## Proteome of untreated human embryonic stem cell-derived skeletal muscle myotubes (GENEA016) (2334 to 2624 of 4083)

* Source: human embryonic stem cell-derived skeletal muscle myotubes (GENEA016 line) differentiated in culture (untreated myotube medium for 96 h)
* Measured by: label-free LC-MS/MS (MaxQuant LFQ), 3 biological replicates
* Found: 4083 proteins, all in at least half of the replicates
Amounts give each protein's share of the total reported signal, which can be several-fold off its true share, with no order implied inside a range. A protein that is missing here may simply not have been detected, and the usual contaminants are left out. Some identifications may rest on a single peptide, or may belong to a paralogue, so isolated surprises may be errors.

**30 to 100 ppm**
gene_name	accession	description
ABCB7	O75027	Iron-sulfur clusters transporter ABCB7, mitochondrial
AKR1C3/AKR1C4	P42330	Aldo-keto reductase family 1 member C3
ARHGEF6	Q15052	Rho guanine nucleotide exchange factor 6
BCKDHA	P12694	2-oxoisovalerate dehydrogenase subunit alpha, mitochondrial
BZW2	Q9Y6E2	eIF5-mimic protein 1
CEP170	Q5SW79	Centrosomal protein of 170 kDa
CLN6	Q9NWW5	Ceroid-lipofuscinosis neuronal protein 6
CMAS	Q8NFW8	N-acylneuraminate cytidylyltransferase
COMMD2	Q86X83	COMM domain-containing protein 2
COMMD4	Q9H0A8	COMM domain-containing protein 4
CPA4	Q9UI42	Carboxypeptidase A4
CRAT	P43155	Carnitine O-acetyltransferase
CRIP1	P50238	Cysteine-rich protein 1
DDX39A	O00148	ATP-dependent RNA helicase DDX39A
DLGAP4	Q9Y2H0	Disks large-associated protein 4
DNMBP	Q6XZF7	Dynamin-binding protein
DUT	P33316	Deoxyuridine 5'-triphosphate nucleotidohydrolase, mitochondrial
EEF2K	O00418	Eukaryotic elongation factor 2 kinase
ELAC2	Q9BQ52	Zinc phosphodiesterase ELAC protein 2
EPG5	Q9HCE0	Ectopic P granules protein 5 homolog
ERH	P84090	Enhancer of rudimentary homolog
EXOC6B	Q9Y2D4	Exocyst complex component 6B
FAR1	Q8WVX9	Fatty acyl-CoA reductase 1
FAT1	Q14517	Protocadherin Fat 1
FKBP14	Q9NWM8	Peptidyl-prolyl cis-trans isomerase FKBP14
FSTL1	Q12841	Follistatin-related protein 1
GLA	P06280	Alpha-galactosidase A
GPR107	Q5VW38	Protein GPR107
GRSF1	Q12849	G-rich sequence factor 1
GSDME	O60443	Gasdermin-E
HIKESHI	Q53FT3	Protein Hikeshi
IDH3G	P51553	Isocitrate dehydrogenase [NAD] subunit gamma, mitochondrial
IPO11	Q9UI26	Importin-11
KANK2	Q63ZY3	KN motif and ankyrin repeat domain-containing protein 2
KLHL22/KLHDC8A/KLHDC8B	Q53GT1	Kelch-like protein 22
KPNA4	O00629	Importin subunit alpha-3
LANCL1	O43813	Glutathione S-transferase LANCL1
LYPLA2	O95372	Acyl-protein thioesterase 2
METTL13	Q8N6R0	eEF1A lysine and N-terminal methyltransferase
MOXD1	Q6UVY6	DBH-like monooxygenase protein 1
MRPS6	P82932	Small ribosomal subunit protein bS6m
MSMO1	Q15800	Methylsterol monooxygenase 1
NHLRC2	Q8NBF2	NHL repeat-containing protein 2
NOLC1	Q14978	Nucleolar and coiled-body phosphoprotein 1
NT5DC2	Q9H857	5'-nucleotidase domain-containing protein 2
NUP58	Q9BVL2	Nucleoporin p58/p45
PDS5A	Q29RF7	Sister chromatid cohesion protein PDS5 homolog A
PPM1B	O75688	Protein phosphatase 1B
PPP1R8	Q12972	Nuclear inhibitor of protein phosphatase 1
PQBP1	O60828	Polyglutamine-binding protein 1
PTDSS2	Q9BVG9	Phosphatidylserine synthase 2
PUM3	Q15397	Pumilio homolog 3
RBM10	P98175	RNA-binding protein 10
REXO2	Q9Y3B8	Oligoribonuclease, mitochondrial
RPA3	P35244	Replication protein A 14 kDa subunit
RRS1	Q15050	Ribosome biogenesis regulatory protein homolog
SARDH	Q9UL12	Sarcosine dehydrogenase, mitochondrial
SDHD	O14521	Succinate dehydrogenase [ubiquinone] cytochrome b small subunit, mitochondrial
SERPINF1	P36955	Pigment epithelium-derived factor
SETD7	Q8WTS6	Histone-lysine N-methyltransferase SETD7
SLC1A5	Q15758	Neutral amino acid transporter B(0)
SMAD1	Q15797	Mothers against decapentaplegic homolog 1
SPON2	Q9BUD6	Spondin-2
STX5	Q13190	Syntaxin-5
SUB1	P53999	Activated RNA polymerase II transcriptional coactivator p15
SUPT4H1	P63272	Transcription elongation factor SPT4
SYNE3	Q6ZMZ3	Nesprin-3
TM9SF2	Q99805	Transmembrane 9 superfamily member 2
TMEM30A/TMEM30B	Q9NV96	Cell cycle control protein 50A
TMX2	Q9Y320	Thioredoxin-related transmembrane protein 2
TOR3A	Q9H497	Torsin-3A
UBE4B	O95155	Ubiquitin conjugation factor E4 B
USP11	P51784	Ubiquitin carboxyl-terminal hydrolase 11
VTA1	Q9NP79	Vacuolar protein sorting-associated protein VTA1 homolog
WBP11	Q9Y2W2	WW domain-binding protein 11
YME1L1	Q96TA2	ATP-dependent zinc metalloprotease YME1L1

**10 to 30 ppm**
gene	accession	description
AACS	Q86V21	Acetoacetyl-CoA synthetase
ABCC1	P33527	Multidrug resistance-associated protein 1
ACSF3	Q4G176	Malonate--CoA ligase ACSF3, mitochondrial
ACSS2	Q9NR19	Acetyl-coenzyme A synthetase, cytoplasmic
ACYP1	P07311	Acylphosphatase-1
ADD1	P35611	Alpha-adducin
ADGRL2	O95490	Adhesion G protein-coupled receptor L2
ADRM1	Q16186	Proteasomal ubiquitin receptor ADRM1
AIDA	Q96BJ3	Axin interactor, dorsalization-associated protein
ANAPC7	Q9UJX3	Anaphase-promoting complex subunit 7
ANGPTL2/ANGPTL1	Q9UKU9	Angiopoietin-related protein 2
ANKRD13A/ANKRD13D	Q8IZ07	Ankyrin repeat domain-containing protein 13A
ANO10	Q9NW15	Anoctamin-10
ANXA3	P12429	Annexin A3
AP3S1	Q92572	AP-3 complex subunit sigma-1
APIP	Q96GX9	Methylthioribulose-1-phosphate dehydratase
ARF6	P62330	ADP-ribosylation factor 6
ARHGAP12	Q8IWW6	Rho GTPase-activating protein 12
ARHGAP17	Q68EM7	Rho GTPase-activating protein 17
ARRB1/SAG	P49407	Beta-arrestin-1
ASMTL	O95671	Probable bifunctional dTTP/UTP pyrophosphatase/methyltransferase protein
ATP6V0A2	Q9Y487	V-type proton ATPase 116 kDa subunit a 2
BDH1	Q02338	D-beta-hydroxybutyrate dehydrogenase, mitochondrial
BDH2	Q9BUT1	Dehydrogenase/reductase SDR family member 6
CALU	O43852	Calumenin
CCDC93	Q567U6	Coiled-coil domain-containing protein 93
CCNY/CCNYL1/CCNYL2	Q8ND76	Cyclin-Y
CD2AP	Q9Y5K6	CD2-associated protein
CDC23	Q9UJX2	Cell division cycle protein 23 homolog
CDC42BPB	Q9Y5S2	Serine/threonine-protein kinase MRCK beta
CHAMP1	Q96JM3	Chromosome alignment-maintaining phosphoprotein 1
CHD1L	Q86WJ1	Chromodomain-helicase-DNA-binding protein 1-like
CNBP	P62633	CCHC-type zinc finger nucleic acid binding protein
COG6	Q9Y2V7	Conserved oligomeric Golgi complex subunit 6
COL3A1	P02461	Collagen alpha-1(III) chain
COMMD5	Q9GZQ3	COMM domain-containing protein 5
COMMD9	Q9P000	COMM domain-containing protein 9
CPPED1	Q9BRF8	Serine/threonine-protein phosphatase CPPED1
CPSF3	Q9UKF6	Cleavage and polyadenylation specificity factor subunit 3
CRIP2	P52943	Cysteine-rich protein 2
CRYZ	Q08257	Quinone oxidoreductase
CRYZL1	O95825	Quinone oxidoreductase-like protein 1
CTBP2	P56545	C-terminal-binding protein 2
CYRIA	Q9H0Q0	CYFIP-related Rac1 interactor A
DCUN1D1	Q96GG9	DCN1-like protein 1
DDAH2	O95865	Putative hydrolase DDAH2
DDB2	Q92466	DNA damage-binding protein 2
DDX23	Q9BUQ8	Probable ATP-dependent RNA helicase DDX23
DENND2B	P78524	DENN domain-containing protein 2B
DIP2B	Q9P265	Disco-interacting protein 2 homolog B
DIS3L2	Q8IYB7	DIS3-like exonuclease 2
DNAJA2	O60884	DnaJ homolog subfamily A member 2
DNAJC19	Q96DA6	Mitochondrial import inner membrane translocase subunit TIM14
DPY19L1/DPY19L2	Q2PZI1	Protein C-mannosyl-transferase DPY19L1
DUSP23	Q9BVJ7	Dual specificity protein phosphatase 23
DVL2	O14641	Segment polarity protein dishevelled homolog DVL-2
ECI1	P42126	Enoyl-CoA delta isomerase 1, mitochondrial
EHBP1	Q8NDI1	EH domain-binding protein 1
EIF1AX/EIF1AY	P47813	Eukaryotic translation initiation factor 1A, X-chromosomal
EIF2AK2	P19525	Interferon-induced, double-stranded RNA-activated protein kinase
EIF4E2	O60573	Eukaryotic translation initiation factor 4E type 2
ENDOG	Q14249	Endonuclease G, mitochondrial
ENSA	O43768	Alpha-endosulfine
EPB41L2	O43491	Band 4.1-like protein 2
ERBB2/ERBB4	P04626	Receptor tyrosine-protein kinase erbB-2
EXOSC6	Q5RKV6	Exosome complex component MTR3
FAM136A	Q96C01	Protein FAM136A
FAM20B	O75063	Glycosaminoglycan xylosylkinase
FBLIM1	Q8WUP2	Filamin-binding LIM protein 1
FDXR	P22570	NADPH:adrenodoxin oxidoreductase, mitochondrial
FN3KRP	Q9HA64	Ketosamine-3-kinase
GFM2	Q969S9	Ribosome-releasing factor 2, mitochondrial
GGA2	Q9UJY4	ADP-ribosylation factor-binding protein GGA2
GLRX5	Q86SX6	Glutaredoxin-related protein 5, mitochondrial
GNL2	Q13823	Nucleolar GTP-binding protein 2
GOLIM4	O00461	Golgi integral membrane protein 4
GOSR1	O95249	Golgi SNAP receptor complex member 1
GRPEL1	Q9HAV7	GrpE protein homolog 1, mitochondrial
GTF3C1	Q12789	General transcription factor 3C polypeptide 1
GTF3C5	Q9Y5Q8	General transcription factor 3C polypeptide 5
HARS1/HARS2	P12081	Histidine--tRNA ligase, cytoplasmic
HAT1	O14929	Histone acetyltransferase type B catalytic subunit
HDAC1	Q13547	Histone deacetylase 1
HINT2	Q9BX68	Adenosine 5'-monophosphoramidase HINT2
HIP1	O00291	Huntingtin-interacting protein 1
HOMER3	Q9NSC5	Homer protein homolog 3
HS6ST2	Q96MM7	Heparan-sulfate 6-O-sulfotransferase 2
HSD17B7	P56937	3-keto-steroid reductase/17-beta-hydroxysteroid dehydrogenase 7
IDUA	P35475	Alpha-L-iduronidase
IFI35	P80217	Interferon-induced 35 kDa protein
IMP4	Q96G21	U3 small nucleolar ribonucleoprotein protein IMP4
IMPACT	Q9P2X3	Protein IMPACT
INTS1	Q8N201	Integrator complex subunit 1
INTS5	Q6P9B9	Integrator complex subunit 5
IPO8	O15397	Importin-8
KDM3B	Q7LBC6	Lysine-specific demethylase 3B
KIAA1217	Q5T5P2	Sickle tail protein homolog
LIMS1/LIMS3/LIMS4	P48059	LIM and senescent cell antigen-like-containing domain protein 1
LUC7L2	Q9Y383	Putative RNA-binding protein Luc7-like 2
MAGOH/MAGOHB	P61326	Protein mago nashi homolog
MAP1LC3B/MAP1LC3B2/MAP1LC3A	Q9GZQ8	Microtubule-associated protein 1 light chain 3 beta
MAPKAPK3	Q16644	MAP kinase-activated protein kinase 3
MICU1	Q9BPX6	Calcium uptake protein 1, mitochondrial
MRPL53	Q96EL3	Large ribosomal subunit protein mL53
MRPS12	O15235	Small ribosomal subunit protein uS12m
MTMR12	Q9C0I1	Myotubularin-related protein 12
MYL9	P24844	Myosin regulatory light polypeptide 9
MYOM3	Q5VTT5	Myomesin-3
NAA50	Q9GZZ1	N-alpha-acetyltransferase 50
NAGA	P17050	Alpha-N-acetylgalactosaminidase
NCDN	Q9UBB6	Neurochondrin
NDUFA6	P56556	NADH dehydrogenase [ubiquinone] 1 alpha subcomplex subunit 6
NDUFB4	O95168	NADH dehydrogenase [ubiquinone] 1 beta subcomplex subunit 4
NENF	Q9UMX5	Neudesin
NIPSNAP2	O75323	Protein NipSnap homolog 2
NMES1	Q9C002	Normal mucosa of esophagus-specific gene 1 protein
NOC4L	Q9BVI4	Nucleolar complex protein 4 homolog
NUDCD1	Q96RS6	NudC domain-containing protein 1
NUDT11/NUDT4B/NUDT10/…	Q96G61	Diphosphoinositol polyphosphate phosphohydrolase 3-beta
NUMA1	Q14980	Nuclear mitotic apparatus protein 1
NUP62	P37198	Nuclear pore glycoprotein p62
NUP85	Q9BW27	Nuclear pore complex protein Nup85
OPTN	Q96CV9	Optineurin
OS9	Q13438	Protein OS-9
PARP9	Q8IXQ6	Protein mono-ADP-ribosyltransferase PARP9
PBK	Q96KB5	Lymphokine-activated killer T-cell-originated protein kinase
PCM1	Q15154	Pericentriolar material 1 protein
PCNP	Q8WW12	PEST proteolytic signal-containing nuclear protein
PDS5B	Q9NTI5	Sister chromatid cohesion protein PDS5 homolog B
PECR	Q9BY49	Peroxisomal trans-2-enoyl-CoA reductase
PEF1	Q9UBV8	Peflin
PFDN2	Q9UHV9	Prefoldin subunit 2
PHYHD1	Q5SRE7	Phytanoyl-CoA dioxygenase domain-containing protein 1
PIK3C3	Q8NEB9	Phosphatidylinositol 3-kinase catalytic subunit type 3
PIK3R4	Q99570	Phosphoinositide 3-kinase regulatory subunit 4
PIP4K2B	P78356	Phosphatidylinositol 5-phosphate 4-kinase type-2 beta
PLXND1	Q9Y4D7	Plexin-D1
POLR2G	P62487	DNA-directed RNA polymerase II subunit RPB7
PPP1R18	Q6NYC8	Phostensin
PPP1R21	Q6ZMI0	Protein phosphatase 1 regulatory subunit 21
PSMB10	P40306	Proteasome subunit beta type-10
PSMB6	P28072	Proteasome subunit beta type-6
PSMG4	Q5JS54	Proteasome assembly chaperone 4
PUM1	Q14671	Pumilio homolog 1
RAB11FIP5	Q9BXF6	Rab11 family-interacting protein 5
RAB4B	P61018	Ras-related protein Rab-4B
RAB8A/RAB8B	P61006	Ras-related protein Rab-8A
RABGEF1	Q9UJ41	Rab5 GDP/GTP exchange factor
RAI14	Q9P0K7	Ankycorbin
RANBP1	P43487	Ran-specific GTPase-activating protein
RASSF4/RASSF2	Q9H2L5	Ras association domain-containing protein 4
RBM12B	Q8IXT5	RNA-binding protein 12B
RDX	P35241	Radixin
REPS1	Q96D71	RalBP1-associated Eps domain-containing protein 1
RIOX1	Q9H6W3	Ribosomal oxygenase 1
RPA1	P27694	Replication protein A 70 kDa DNA-binding subunit
RPAP1	Q9BWH6	RNA polymerase II-associated protein 1
RRM1	P23921	Ribonucleoside-diphosphate reductase large subunit
SBF1	O95248	Myotubularin-related protein 5
SCFD2	Q8WU76	Sec1 family domain-containing protein 2
SEC11A	P67812	Signal peptidase complex catalytic subunit SEC11A
SEC61B	P60468	Protein transport protein Sec61 subunit beta
SETD3	Q86TU7	Actin-histidine N-methyltransferase
SF1	Q15637	Splicing factor 1
SGTB	Q96EQ0	Small glutamine-rich tetratricopeptide repeat-containing protein beta
SLC25A20	O43772	Mitochondrial carnitine/acylcarnitine carrier protein
SLC35B2	Q8TB61	Adenosine 3'-phospho 5'-phosphosulfate transporter 1
SMG9	Q9H0W8	Nonsense-mediated mRNA decay factor SMG9
SMYD3	Q9H7B4	Histone-lysine N-methyltransferase SMYD3
SMYD5	Q6GMV2	Protein-lysine N-trimethyltransferase SMYD5
SNED1	Q8TER0	Sushi, nidogen and EGF-like domain-containing protein 1
SNX12	Q9UMY4	Sorting nexin-12
SNX21	Q969T3	Sorting nexin-21
SNX27	Q96L92	Sorting nexin-27
SON	P18583	Protein SON
SPPL2B	Q8TCT7	Signal peptide peptidase-like 2B
SRR	Q9GZT4	Serine racemase
SRSF11	Q05519	Serine/arginine-rich splicing factor 11
SSH3	Q8TE77	Protein phosphatase Slingshot homolog 3
STAU2	Q9NUL3	Double-stranded RNA-binding protein Staufen homolog 2
STX3	Q13277	Syntaxin-3
STX4	Q12846	Syntaxin-4
SUMF2	Q8NBJ7	Inactive C-alpha-formylglycine-generating enzyme 2
SYAP1	Q96A49	Synapse-associated protein 1
SYNJ2BP	P57105	Synaptojanin-2-binding protein
TAF15	Q92804	TATA-binding protein-associated factor 2N
TARS2	Q9BW92	Threonine--tRNA ligase, mitochondrial
TBC1D5	Q92609	TBC1 domain family member 5
TCEAL4/TCEAL2	Q96EI5	Transcription elongation factor A protein-like 4
THOC1	Q96FV9	THO complex subunit 1
THOC2	Q8NI27	THO complex subunit 2
THYN1	Q9P016	Thymocyte nuclear protein 1
TJP2	Q9UDY2	Tight junction protein 2
TKFC	Q3LXA3	Triokinase/FMN cyclase
TMEM201	Q5SNT2	Transmembrane protein 201
TMEM245	Q9H330	Transmembrane protein 245
TPM1	P09493	Tropomyosin alpha-1 chain
TRAPPC1	Q9Y5R8	Trafficking protein particle complex subunit 1
TSG101	Q99816	Tumor susceptibility gene 101 protein
TXLNB/TXLNA	Q8N3L3	Beta-taxilin
UBE2M	P61081	NEDD8-conjugating enzyme Ubc12
UBLCP1	Q8WVY7	Ubiquitin-like domain-containing CTD phosphatase 1
UBXN7	O94888	UBX domain-containing protein 7
UPF2	Q9HAU5	Regulator of nonsense transcripts 2
UPP1	Q16831	Uridine phosphorylase 1
VKORC1L1	Q8N0U8	Vitamin K epoxide reductase complex subunit 1-like protein 1
VPS33B	Q9H267	Vacuolar protein sorting-associated protein 33B
VPS52	Q8N1B4	Vacuolar protein sorting-associated protein 52 homolog
WDR18	Q9BV38	WD repeat-containing protein 18
WDR91	A4D1P6	WD repeat-containing protein 91
WRNIP1	Q96S55	ATPase WRNIP1
XPOT	O43592	Exportin-T
ZFP36L1	Q07352	mRNA decay activator protein ZFP36L1
ZFR	Q96KR1	Zinc finger RNA-binding protein
ZMYND8	Q9ULU4	MYND-type zinc finger-containing chromatin reader ZMYND8